## Art3 – NAD(P)(+)--arginine ADP-ribosyltransferase, Rattus norvegicus

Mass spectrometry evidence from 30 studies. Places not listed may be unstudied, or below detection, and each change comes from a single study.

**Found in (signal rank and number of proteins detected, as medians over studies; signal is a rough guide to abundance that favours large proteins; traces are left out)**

  right atrium [rank 630 of 5700 (1 study)]
  left atrium [rank 670 of 5600 (1 study)]
  testis [rank 610 of 4400 (2 studies, 600 to 620)]
  left ventricle [rank 720 of 5400 (1 study)]
  heart left ventricle [rank 570 of 3300 (4 studies, 440 to 730)]
  right ventricle [rank 760 of 5300 (1 study)]
  heart [rank 710 of 4200 (9 studies, middle half 490 to 1000)]
  Sertoli cells [rank 860 of 4400 (1 study)]
  spermatids [rank 980 of 4200 (1 study)]
  spermatocytes [rank 1100 of 4300 (1 study)]
  trigeminal ganglion [rank 1100 of 4800 (1 study)]
  atrial cardiomyocytes [rank 1300 of 4400 (1 study)]
  skeletal muscle [rank 1300 of 3400 (1 study)]
  cardiomyocyte-neuron co-culture [rank 1100 of 2500 (1 study)]
  cardiomyocytes [rank 1600 of 4000 (3 studies, 1200 to 1800)]
  cochlea [rank 1300 of 2000 (1 study)]
  spinal cord [rank 3600 of 6700 (2 studies, 2800 to 4300)]
  primitive heart tube [rank 4500 of 7100 (1 study)]

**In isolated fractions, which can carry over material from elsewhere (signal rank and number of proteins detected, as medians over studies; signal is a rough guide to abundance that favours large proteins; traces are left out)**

  neonatal ventricular myocytes, culture medium [rank 150 of 620 (1 study)]

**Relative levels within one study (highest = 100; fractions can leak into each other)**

  testis 100, skeletal muscle 35

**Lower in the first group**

  TNBS-induced ulcerative colitis vs untreated control, in colon tissue of rats: 3.1x (n=3)
  Tbx18 transduction vs GFP transduction, in neonatal rat ventricular myocytes in culture: 2.7x (n=5)

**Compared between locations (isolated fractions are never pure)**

  leg muscle vs kidney, in Rattus norvegicus: quantified only in leg muscle (n=4)
  testis vs kidney, in Rattus norvegicus: quantified only in testis (n=4)